Pseudomonas aeruginosa modC (Molybdenum import ATP-binding protein ModC)

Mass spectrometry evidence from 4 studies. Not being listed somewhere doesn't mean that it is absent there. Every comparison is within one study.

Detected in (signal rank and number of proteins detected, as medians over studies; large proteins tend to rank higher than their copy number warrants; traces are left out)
  cultured cells | #1900 of 4100 (3 studies, 1700 to 2900)
  cultured cells (Pseudomonas aeruginosa with Pseudomonas phage WCHPA-P1) | #2100 of 3400 (1 study)

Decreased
  oxaborole-resistant mutant 11 vs wild type [Pseudomonas aeruginosa cultured in LB medium to early stationary phase]: 1.6x (n=4)